**FA 36:4**

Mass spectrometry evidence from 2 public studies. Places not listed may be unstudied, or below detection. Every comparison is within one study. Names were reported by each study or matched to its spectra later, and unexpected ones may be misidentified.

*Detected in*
cerebral cortex (Mus musculus)	2 studies
hippocampus (Mus musculus)	2 studies
hypothalamus (Mus musculus)	2 studies
basal ganglia (Mus musculus)	1 study
cerebellum (Mus musculus)	1 study
medulla (Mus musculus)	1 study
midbrain (Mus musculus)	1 study
olfactory bulb (Mus musculus)	1 study
pons (Mus musculus)	1 study
thalamus (Mus musculus)	1 study

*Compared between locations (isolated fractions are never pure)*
cerebellum vs cerebral cortex, both 16 weeks old, in Mus musculus: 9.2× lower (n=16)